Title: Hdac4 Histone deacetylase 4, Mus musculus

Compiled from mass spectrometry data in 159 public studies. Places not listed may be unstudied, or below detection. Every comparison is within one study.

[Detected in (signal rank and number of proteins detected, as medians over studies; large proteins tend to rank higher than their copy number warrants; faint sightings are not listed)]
* spermatogonia; no. 610 of 7300 (1 study)
* spermatocytes; no. 750 of 7000 (1 study)
* E0771 cells; no. 2000 of 6000 (1 study)
* primary neurons; no. 2600 of 9200 (1 study)
* round spermatids; no. 2300 of 7000 (1 study)
* naive CD4+ T cells; no. 2000 of 4500 (1 study)
* gastruloids; no. 2100 of 5000 (1 study)
* BV-2 cells; no. 2600 of 7100 (2 studies, 200 to 5000)
* γδT17 cells; no. 2500 of 6100 (1 study)
* cultured hippocampal neurons; no. 2200 of 4400 (1 study)
* pelvis; no. 2600 of 6100 (1 study)
* femur; no. 2700 of 6200 (1 study)
* hippocampal neurons; no. 3000 of 7300 (2 studies, 2700 to 3200)
* ML-1 cells; no. 2900 of 7000 (1 study)
* forearm bone; no. 2800 of 6400 (1 study)
* midbrain; no. 2500 of 5100 (1 study)
* cortex; no. 2900 of 6700 (1 study)
* cerebral cortex; no. 3000 of 6800 (7 studies, 2800 to 3700)
* intestinal crypts; no. 2300 of 4100 (1 study)
* thalamus; no. 3600 of 8800 (1 study)
* cardiac outflow tract; no. 3000 of 6200 (1 study)
* brain; no. 3200 of 6900 (15 studies, middle half 3000 to 4100)
* hippocampus; no. 3200 of 6700 (12 studies, middle half 2400 to 3900)
* MutuDC cells; no. 3100 of 6400 (1 study)
* lung fibroblasts; no. 3300 of 7100 (1 study)
* prefrontal cortex; no. 3000 of 5700 (2 studies, 2600 to 3400)
* ovary; no. 3500 of 7900 (1 study)
* fibroblasts; no. 3600 of 7900 (1 study)
* cortical neurons; no. 3300 of 6900 (3 studies, 1800 to 3400)
* immortalized bone marrow-derived macrophages; no. 2900 of 5100 (1 study)
* liver; no. 3700 of 8600 (3 studies, 2100 to 3900)
* bone marrow neutrophils; no. 2600 of 4200 (1 study)
* back skin; no. 2400 of 3600 (1 study)
* Th2 cells; no. 3600 of 7200 (2 studies)
* tenocytes; no. 3400 of 6200 (1 study)
* T cells; no. 3500 of 6800 (2 studies, 2900 to 4100)
* podocytes; no. 3700 of 7400 (1 study)
* bone marrow-derived macrophages; no. 3900 of 7800 (3 studies, 3300 to 4400)
* spinal cord stem cell cultures; no. 3900 of 7700 (1 study)
* skeletal muscle; no. 3500 of 6100 (2 studies, 2400 to 4700)
* kidney; no. 4200 of 8700 (2 studies, 4000 to 4500)
* striatum; no. 3900 of 7200 (4 studies, 2500 to 5400)
* cytotoxic T cells; no. 3900 of 6800 (3 studies, 3400 to 4000)
* retina; no. 4100 of 7500 (2 studies, 3400 to 4800)
* BMA3.1A7 cells; no. 3500 of 5500 (1 study)
* LLC cells; no. 3500 of 5500 (1 study)
* embryonic fibroblasts; no. 4100 of 7300 (8 studies, middle half 3500 to 4400)
* lymph node T cells; no. 4100 of 7000 (1 study)
* hypothalamus; no. 4000 of 6700 (4 studies, 2800 to 4800)
* C2C12 cells; no. 4100 of 7200 (1 study)
* embryonic stem cells; no. 3900 of 6100 (4 studies, 2500 to 4600)
* MIN6 cells; no. 4500 of 8300 (1 study)
* glomeruli; no. 5000 of 9700 (1 study)
* pancreatic islets; no. 4600 of 8500 (2 studies, 4400 to 4900)
* embryo; no. 3800 of 5700 (1 study)
* CD8+ T cells; no. 4400 of 7400 (6 studies, 2700 to 5200)
* embryonic cerebral cortex; no. 4100 of 6200 (2 studies, 3700 to 4500)
* cerebellum; no. 4200 of 6500 (4 studies, 3000 to 4600)
* subcutaneous adipose tissue; no. 4900 of 8700 (1 study)
* dorsal root ganglion; no. 5000 of 8800 (2 studies, 4700 to 5300)
* lung; no. 4200 of 6300 (5 studies, 3000 to 6000)
* embryo head; no. 4600 of 7400 (1 study)
* Th17 cells; no. 4200 of 6000 (1 study)
* Hepa 1-6 cells; no. 4800 of 7800 (1 study)
* visceral adipose tissue; no. 5200 of 8700 (1 study)
* CD4+ T cells; no. 4700 of 7100 (3 studies, 3600 to 5500)
* NIH-3T3 cells; no. 4600 of 6800 (3 studies, 3700 to 4700)
* somites; no. 4900 of 7500 (1 study)
* B16-F10 cells; no. 4900 of 7400 (1 study)
* peritoneal macrophages; no. 4700 of 6800 (1 study)
* muscle stem cells; no. 4800 of 6900 (1 study)
* colon epithelial cells; no. 5100 of 7700 (1 study)
* anterior presomitic mesoderm; no. 5000 of 7500 (1 study)
* thymus; no. 5200 of 7900 (2 studies, 5000 to 5400)
* blood progenitor cells; no. 5300 of 8300 (1 study)
* spleen; no. 5500 of 8800 (2 studies, 5400 to 5600)
* IMG microglial cells; no. 5300 of 8100 (1 study)
* forebrain; no. 5100 of 7600 (1 study)
* testis; no. 5600 of 8900 (2 studies, 4800 to 6300)
* colon; no. 5600 of 8800 (3 studies, 1100 to 6800)
* spinal cord macrophages; no. 5500 of 8400 (1 study)

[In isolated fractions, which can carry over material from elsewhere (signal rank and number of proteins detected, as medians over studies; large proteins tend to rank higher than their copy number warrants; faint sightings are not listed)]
* primary hepatocytes, culture medium; no. 420 of 2900 (1 study)
* embryonic stem cells, chromatin; no. 890 of 7900 (1 study)
* bone marrow neutrophils, neutrophil extracellular traps; no. 800 of 4600 (1 study)
* bone marrow neutrophils, neutrophil extracellular traps (Mus musculus with SFTS virus); no. 900 of 4200 (1 study)
* cerebral cortex, synaptoneurosomes; no. 2500 of 8600 (1 study)

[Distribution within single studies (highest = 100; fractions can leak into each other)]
* brain 100, liver 59, kidney 52

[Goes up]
* LPS + IL-4 stimulation vs naive, in primary B cells from mouse lymph nodes, activated in culture: quantified only in LPS + IL-4 (n=3)
* Zbed6 knockout vs wild type, in C2C12 mouse myoblast cells: 1.7x
* DSS colitis day 38 vs healthy, in decellularized extracellular matrix of colon from mice: 3.1x (n=5)
* Lonp1 siRNA knockdown (48 h) vs non-targeting siRNA, in immortalized mouse embryonic fibroblasts: quantified only in LONP1 KD (n=3)

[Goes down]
* anti-CD40 (40 h) vs naive, in B cells purified from lymph nodes of adult C57BL/6 mice: 5.2x (n=3)
* anti-IgM (40 h) vs naive, in B cells purified from lymph nodes of adult C57BL/6 mice: 3.5x (n=3)
* anti-IgM + anti-CD40 (40 h) vs naive, in B cells purified from lymph nodes of adult C57BL/6 mice: 3.1x (n=3)
* anti-IgM + anti-CD40 + IL-4 (40 h) vs naive, in B cells purified from lymph nodes of adult C57BL/6 mice: 1.6x (n=3)
* CD3/CD28 stimulation for 48 h vs not stimulated, Foxk1 knockout, in CD8+ T cells from wild-type mice: 1.9x (n=4)
* wild-type C. rodentium-attached cells (6 dpi) vs uninfected, in EpCAM+ colonic epithelial cells sorted from distal colon of C57BL/6 mice: 1.4x (n=3)
* doxycycline (4.5 h) vs untreated, both IL-2 maintained without restimulation, in mouse cytotoxic T lymphocytes (CD8+ effector T cells) expanded in culture: 2.3x (n=4)
* oxaliplatin (25 uM, 48 h) vs vehicle, in cultured dorsal root ganglion explants of adult wild-type mice: 1.5x (n=4)
* CYLD-deficient vs wild-type, day 3 of reprogramming, in mouse embryonic fibroblasts and early iPSC colonies during reprogramming with Yamanaka factors: 2.9x (n=3)
* CYLD-deficient vs wild-type, day 4 of reprogramming, in mouse embryonic fibroblasts and early iPSC colonies during reprogramming with Yamanaka factors: 2.1x (n=3)
* LPS (12 h) vs untreated, in immortalised bone marrow-derived macrophages (iBMDM) from mice, control sgRNA: 1.8x (n=4)
* round spermatids vs late diplotene spermatocytes, in sorted male germ cells from mouse testis: 2.7x (n=3)
* homozygous R349P desmin knock-in vs wild type, type IIa fibers, in laser-microdissected type IIa fibers of soleus and tibialis anterior muscle from mice: 4.3x (n=3)
* early pachytene vs zygotene spermatocytes, in sorted male germ cells from mouse testis: 3.1x (n=3)

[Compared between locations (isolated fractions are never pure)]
* kidney vs brain, in Mus musculus: 2x lower (n=2)
* liver vs brain, in Mus musculus: 1.7x lower (n=2)
* type IIb vs type I fibers, in myosin-heavy-chain-immunolabeled, laser-microdissected skeletal muscle fibers from soleus and tibialis anterior of wild-type mice: 12x higher (n=15)
* type IIx vs type I fibers, in myosin-heavy-chain-immunolabeled, laser-microdissected skeletal muscle fibers from soleus and tibialis anterior of wild-type mice: 2.9x higher (n=13)
* type IIx vs type IIb fibers, in myosin-heavy-chain-immunolabeled, laser-microdissected skeletal muscle fibers from soleus and tibialis anterior of wild-type mice: 2.9x lower (n=13)

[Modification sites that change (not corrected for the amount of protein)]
* S209 phosphorylation (Q6NZM9): TrkC D240A;D242A knock-in vs wild type, in cortex of 4-6 week-old mice: 1.6x lower (n=4)
* S398 phosphorylation (Q6NZM9): insulin (100 nM, 10 min) vs no insulin, in control cells, in mouse 3T3-L1 adipocytes differentiated in culture: quantified only in control insulin (n=6)
* S398 phosphorylation (Q6NZM9): HBSS starvation (1 h) vs fed DMEM, in ULK1-re-expressing cells, in ULK1/ULK2 double knockout mouse embryonic fibroblasts: 2.3x lower (n=5)
* S465 phosphorylation (Q6NZM9): insulin (100 nM, 10 min) vs no insulin, in MPQ-treated cells, in mouse 3T3-L1 adipocytes differentiated in culture: 2.1x higher (n=4)
* S465 phosphorylation (Q6NZM9): dexamethasone vs untreated, both insulin-stimulated, in mouse 3T3-L1 adipocytes differentiated in culture: 1.8x higher (n=4)
* S465 phosphorylation (Q6NZM9): 4OHT induction of cRAF-ErT2 (2 h) vs non-induced, both with DMSO, in Erk1-knockout, Erk2-null mouse embryonic stem cells expressing analogue-sensitive Erk2 Q103A and inducible cRAF-ErT2: 1.8x lower (n=3)
* S549 phosphorylation (Q6NZM9): etoposide (0.5 µM, 4 h) vs untreated, in mouse embryonic stem cells grown in SILAC medium: 2.2x lower (n=2)
* S562 phosphorylation (Q6NZM9): etoposide (0.5 µM, 4 h) vs untreated, in mouse embryonic stem cells grown in SILAC medium: 2.5x lower (n=2)